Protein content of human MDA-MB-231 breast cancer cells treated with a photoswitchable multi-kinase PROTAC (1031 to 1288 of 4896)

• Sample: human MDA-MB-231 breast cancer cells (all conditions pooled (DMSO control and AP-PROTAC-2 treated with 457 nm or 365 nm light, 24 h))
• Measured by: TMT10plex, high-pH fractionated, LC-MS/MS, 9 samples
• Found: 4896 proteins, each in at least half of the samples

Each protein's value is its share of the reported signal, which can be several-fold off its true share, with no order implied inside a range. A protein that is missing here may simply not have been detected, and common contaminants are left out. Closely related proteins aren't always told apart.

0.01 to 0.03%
• Active breakpoint cluster region-related protein (ABR)
• Complex I assembly factor ACAD9, mitochondrial (ACAD9)
• Apoptotic chromatin condensation inducer in the nucleus (ACIN1)
• Acyl-coenzyme A thioesterase 1 (ACOT1/ACOT2)
• Acyl-coenzyme A thioesterase 9, mitochondrial (ACOT9)
• Actin-like protein 6A (ACTL6A)
• Adhesion G protein-coupled receptor E5 (ADGRE5)
• Glycogen debranching enzyme (AGL)
• Adenylate kinase 2, mitochondrial (AK2)
• Adenylate kinase 4, mitochondrial (AK4)
• A-kinase anchor protein 8-like (AKAP8L)
• AMP deaminase 2 (AMPD2)
• Acidic leucine-rich nuclear phosphoprotein 32 family member A (ANP32A)
• Acidic leucine-rich nuclear phosphoprotein 32 family member B (ANP32B)
• AP-1 complex subunit gamma-like 2 (AP1G2)
• Adenine phosphoribosyltransferase (APRT)
• ADP-ribosylation factor 4 (ARF4)
• ADP-ribosylation factor 6 (ARF6)
• ADP-ribosylation factor GTPase-activating protein 1 (ARFGAP1)
• Rho GTPase-activating protein 18 (ARHGAP18)
• Rho guanine nucleotide exchange factor 2 (ARHGEF2)
• Armadillo repeat-containing protein 6 (ARMC6)
• Actin-related protein 2/3 complex subunit 4 (ARPC4)
• ATPase family AAA domain-containing protein 3A (ATAD3A)
• Atlastin-3 (ATL3)
• ATP synthase F(0) complex subunit g, mitochondrial (ATP5MG)
• Ataxin-10 (ATXN10)
• BAG family molecular chaperone regulator 3 (BAG3)
• Brain acid soluble protein 1 (BASP1)
• Apoptosis regulator BAX (BAX)
• B-cell receptor-associated protein 29 (BCAP29)
• Breast cancer anti-estrogen resistance protein 1 (BCAR1)
• BRCA2 and CDKN1A-interacting protein (BCCIP)
• Biorientation of chromosomes in cell division protein 1-like 1 (BOD1L1)
• Bromodomain-containing protein 4 (BRD4)
• Calcium-binding protein 39 (CAB39)
• Histone-arginine methyltransferase CARM1 (CARM1)
• Cell cycle and apoptosis regulator protein 2 (CCAR2)
• PAT complex subunit CCDC47 (CCDC47)
• Coiled-coil domain-containing protein 6 (CCDC6)
• CCN family member 1 (CCN1)
• Cell division control protein 42 homolog (CDC42)
• Serine/threonine-protein kinase MRCK beta (CDC42BPB)
• Parafibromin (CDC73)
• CUB domain-containing protein 1 (CDCP1)
• Centrosomal protein of 170 kDa (CEP170)
• MICOS complex subunit MIC19 (CHCHD3)
• Cysteine and histidine-rich domain-containing protein 1 (CHORDC1)
• Putative lipid scramblase CLPTM1 (CLPTM1)
• Clathrin light chain A (CLTA)
• Cap-specific mRNA (nucleoside-2'-O-)-methyltransferase 1 (CMTR1)
• Procollagen galactosyltransferase 1 (COLGALT1)
• Catechol O-methyltransferase (COMT)
• COP9 signalosome complex subunit 3 (COPS3)
• Cytochrome c oxidase subunit 4 isoform 1, mitochondrial (COX4I1)
• Carboxypeptidase D (CPD)
• Oxygen-dependent coproporphyrinogen-III oxidase, mitochondrial (CPOX)
• Cleavage and polyadenylation specificity factor subunit 2 (CPSF2)
• Cleavage and polyadenylation specificity factor subunit 6 (CPSF6)
• Cleavage and polyadenylation specificity factor subunit 7 (CPSF7)
• Adapter molecule crk (CRK)
• Catenin beta-1 (CTNNB1)
• Cullin-3 (CUL3)
• N(G),N(G)-dimethylarginine dimethylaminohydrolase 1 (DDAH1)
• ATP-dependent RNA helicase DDX54 (DDX54)
• Protein diaphanous homolog 3 (DIAPH3)
• Endoribonuclease Dicer (DICER1)
• DnaJ homolog subfamily B member 6 (DNAJB6)
• Dedicator of cytokinesis protein 7 (DOCK7)
• Developmentally-regulated GTP-binding protein 1 (DRG1)
• Developmentally-regulated GTP-binding protein 2 (DRG2)
• Desmoglein-2 (DSG2)
• Destrin (DSTN)
• Endothelin-converting enzyme 1 (ECE1)
• Enhancer of mRNA-decapping protein 4 (EDC4)
• Eukaryotic translation initiation factor 6 (EIF6)
• Zinc phosphodiesterase ELAC protein 2 (ELAC2)
• ELAV-like protein 1 (ELAVL1)
• ER membrane protein complex subunit 1 (EMC1)
• Echinoderm microtubule-associated protein-like 4 (EML4)
• Epidermal growth factor receptor kinase substrate 8-like protein 2 (EPS8L2)
• Erbin (ERBIN)
• S-formylglutathione hydrolase (ESD)
• Extended synaptotagmin-2 (ESYT2)
• Electron transfer flavoprotein subunit beta (ETFB)
• Exocyst complex component 2 (EXOC2)
• Protein FAM50A (FAM50A)
• Phenylalanine--tRNA ligase beta subunit (FARSB)
• Fibronectin (FN1)
• Far upstream element-binding protein 3 (FUBP3)
• Ras GTPase-activating protein-binding protein 2 (G3BP2)
• Polypeptide N-acetylgalactosaminyltransferase 2 (GALNT2)
• Rab GDP dissociation inhibitor alpha (GDI1)
• GDP-L-fucose synthase (GFUS)
• Gamma-glutamylcyclotransferase (GGCT)
• Glomulin (GLMN)
• Guanine nucleotide-binding protein subunit beta-4 (GNB4)
• Bifunctional UDP-N-acetylglucosamine 2-epimerase/N-acetylmannosamine kinase (GNE)
• Golgi-associated PDZ and coiled-coil motif-containing protein (GOPC)
• COP9 signalosome complex subunit 1 (GPS1)
• Growth factor receptor-bound protein 2 (GRB2)
• GrpE protein homolog 1, mitochondrial (GRPEL1)
• G-rich sequence factor 1 (GRSF1)
• Glutathione S-transferase kappa 1 (GSTK1)
• Histone H1.10 (H1-10)
• Histone H2B type 1-L (H2BC13)
• HBS1-like protein (HBS1L)
• HLA class I histocompatibility antigen, A alpha chain (HLA-A)
• Hydroxymethylglutaryl-CoA synthase, cytoplasmic (HMGCS1)
• Heme oxygenase 2 (HMOX2)
• Heterogeneous nuclear ribonucleoprotein U-like protein 1 (HNRNPUL1)
• Hypoxanthine-guanine phosphoribosyltransferase (HPRT1)
• Putative heat shock protein HSP 90-beta 2 (HSP90AB2P)
• Hsp70-binding protein 1 (HSPBP1)
• 17S U2 SnRNP complex component HTATSF1 (HTATSF1)
• Importin-4 (IPO4)
• Ras GTPase-activating-like protein IQGAP3 (IQGAP3)
• Chromosome-associated kinesin KIF4A (KIF4A/KIF4B)
• KIF-binding protein (KIFBP)
• Laminin subunit beta-1 (LAMB1)
• La-related protein 4 (LARP4)
• Leucine--tRNA ligase, mitochondrial (LARS2)
• Galectin-3 (LGALS3)
• Galectin-3-binding protein (LGALS3BP)
• DNA ligase 1 (LIG1)
• Protein ERGIC-53 (LMAN1)
• Leucine-rich repeat-containing protein 47 (LRRC47)
• Luc7-like protein 3 (LUC7L3)
• Cell growth-regulating nucleolar protein (LYAR)
• Methyl-CpG-binding domain protein 3 (MBD3)
• Methylcrotonoyl-CoA carboxylase beta chain, mitochondrial (MCCC2)
• Mini-chromosome maintenance complex-binding protein (MCMBP)
• [F-actin]-monooxygenase MICAL2 (MICAL2)
• Malectin (MLEC)
• Small ribosomal subunit protein mS27 (MRPS27)
• Unconventional myosin-Ie (MYO1E)
• N-alpha-acetyltransferase 50 (NAA50)
• N-acetylneuraminate-9-phosphate synthase (NANS)
• RNA cytidine acetyltransferase (NAT10)
• Nck-associated protein 1 (NCKAP1)
• Nuclear receptor corepressor 2 (NCOR2)
• Protein Niban 1 (NIBAN1)
• Nuclear protein localization protein 4 homolog (NPLOC4)
• Nucleobindin-2 (NUCB2)
• Cleavage and polyadenylation specificity factor subunit 5 (NUDT21)
• Kinetochore protein Nuf2 (NUF2)
• Nucleoporin p54 (NUP54)
• Nucleoporin p58/p45 (NUP58)
• Nuclear pore complex protein Nup98-Nup96 (NUP98)
• Protein O-GlcNAcase (OGA)
• Oxysterol-binding protein-related protein 9 (OSBPL9)
• Prolyl 3-hydroxylase 1 (P3H1)
• Prolyl 4-hydroxylase subunit alpha-2 (P4HA2)
• Bifunctional 3'-phosphoadenosine 5'-phosphosulfate synthase 2 (PAPSS2)
• Alpha-parvin (PARVA)
• PRKC apoptosis WT1 regulator protein (PAWR)
• Lymphokine-activated killer T-cell-originated protein kinase (PBK)
• Pyruvate dehydrogenase E1 component subunit alpha, somatic form, mitochondrial (PDHA1)
• Xaa-Pro dipeptidase (PEPD)
• Phosphoglycerate mutase 1 (PGAM1)
• Membrane-associated progesterone receptor component 1 (PGRMC1)
• 14 kDa phosphohistidine phosphatase (PHPT1)
• Phosphatidylinositol-binding clathrin assembly protein (PICALM)
• Phospholipase A-2-activating protein (PLAA)
• Pleckstrin homology domain-containing family A member 5 (PLEKHA5)
• Pinin (PNN)
• Serine/threonine-protein phosphatase PP1-alpha catalytic subunit (PPP1CA)
• RelA-associated inhibitor (PPP1R13L)
• Protein phosphatase 1 regulatory subunit 7 (PPP1R7)
• Serine/threonine-protein phosphatase 2A 55 kDa regulatory subunit B alpha isoform (PPP2R2A)
• Serine/threonine-protein phosphatase 4 regulatory subunit 3A (PPP4R3A)
• 5'-AMP-activated protein kinase catalytic subunit alpha-1 (PRKAA1)
• U4/U6 small nuclear ribonucleoprotein Prp3 (PRPF3)
• Peroxiredoxin-like 2A (PRXL2A)
• Proteasome subunit beta type-1 (PSMB1)
• Proteasome subunit beta type-6 (PSMB6)
• 26S proteasome non-ATPase regulatory subunit 8 (PSMD8)
• 26S proteasome non-ATPase regulatory subunit 9 (PSMD9)
• Prostaglandin E synthase 2 (PTGES2)
• Transcriptional regulator QRICH1 (QRICH1)
• Ras-related protein Rab-10 (RAB10)
• Ras-related protein Rab-18 (RAB18)
• Ras-related protein Rab-1A (RAB1A)
• Ras-related protein Rab-2A (RAB2A)
• Ras-related C3 botulinum toxin substrate 1 (RAC1/RAC3)
• Ankycorbin (RAI14)
• Ran-binding protein 3 (RANBP3)
• Rap1 GTPase-GDP dissociation stimulator 1 (RAP1GDS1)
• Histone-binding protein RBBP4 (RBBP4)
• RNA-binding protein 12 (RBM12)
• RNA-binding protein 14 (RBM14)
• Protein RCC2 (RCC2)
• Retinol dehydrogenase 11 (RDH11)
• Replication factor C subunit 1 (RFC1)
• Replication factor C subunit 2 (RFC2)
• Replication factor C subunit 4 (RFC4)
• GTP-binding protein Rheb (RHEB)
• E3 ubiquitin-protein ligase BRE1A (RNF20)
• mRNA cap guanine-N(7) methyltransferase (RNMT)
• Large ribosomal subunit protein eL20 (RPL18A)
• Large ribosomal subunit protein eL36 (RPL36)
• Large ribosomal subunit protein eL37 (RPL37)
• Large ribosomal subunit protein uL2 (RPL8)
• Small ribosomal subunit protein uS11 (RPS14)
• Small ribosomal subunit protein uS13 (RPS18)
• Small ribosomal subunit protein uS10 (RPS20)
• Small ribosomal subunit protein eS21 (RPS21)
• Small ribosomal subunit protein uS12 (RPS23)
• Ribosomal protein S6 kinase alpha-1 (RPS6KA1)
• Ras suppressor protein 1 (RSU1)
• Replication termination factor 2 (RTF2)
• Small COPII coat GTPase SAR1A (SAR1A)
• SAP domain-containing ribonucleoprotein (SARNP)
• Translocation protein SEC63 homolog (SEC63)
• Actin-histidine N-methyltransferase (SETD3)
• Sphingosine-1-phosphate lyase 1 (SGPL1)
• SH3 domain-binding glutamic acid-rich-like protein 3 (SH3BGRL3)
• S-phase kinase-associated protein 1 (SKP1)
• Mitochondrial 2-oxoglutarate/malate carrier protein (SLC25A11)
• Solute carrier family 2, facilitated glucose transporter member 1 (SLC2A1)
• Small acidic protein (SMAP)
• U2 small nuclear ribonucleoprotein A' (SNRPA1)
• Sorting nexin-1 (SNX1)
• Spermidine synthase (SRM)
• Signal recognition particle 9 kDa protein (SRP9)
• Signal recognition particle receptor subunit beta (SRPRB)
• Serine/arginine-rich splicing factor 6 (SRSF6)
• Serine/arginine-rich splicing factor 7 (SRSF7)
• Translocon-associated protein subunit alpha (SSR1)
• Translocon-associated protein subunit gamma (SSR3)
• Dolichyl-diphosphooligosaccharide--protein glycosyltransferase subunit STT3B (STT3B)
• Succinate--CoA ligase [ADP-forming] subunit beta, mitochondrial (SUCLA2)
• Synapse-associated protein 1 (SYAP1)
• Nesprin-2 (SYNE2)
• TAR DNA-binding protein 43 (TARDBP)
• Tubulin-specific chaperone D (TBCD)
• Tubulin-specific chaperone E (TBCE)
• Transcription factor A, mitochondrial (TFAM)
• Trans-Golgi network integral membrane protein 2 (TGOLN2)
• THUMP domain-containing protein 1 (THUMPD1)
• Mitochondrial import inner membrane translocase subunit TIM50 (TIMM50)
• 182 kDa tankyrase-1-binding protein (TNKS1BP1)
• DNA topoisomerase 2-alpha (TOP2A)
• Tubulin beta-3 chain (TUBB3)
• Twinfilin-2 (TWF2)
• Thioredoxin-like protein 1 (TXNL1)
• Ubiquitin-conjugating enzyme E2 N (UBE2N/UBE2NL)
• Ubiquitin-protein ligase E3C (UBE3C)
• Ubiquitin-like domain-containing CTD phosphatase 1 (UBLCP1)
• Cytochrome b-c1 complex subunit 7 (UQCRB)
• Ubiquitin carboxyl-terminal hydrolase 8 (USP8)
• Vesicle-associated membrane protein-associated protein B/C (VAPB)
• WW domain-binding protein 11 (WBP11)
• Synaptobrevin homolog YKT6 (YKT6)
• YTH domain-containing family protein 2 (YTHDF2)
• Zinc finger CCCH domain-containing protein 18 (ZC3H18)
• Cytoplasmic 60S subunit biogenesis factor ZNF622 (ZNF622)
• Zinc finger protein ZPR1 (ZPR1)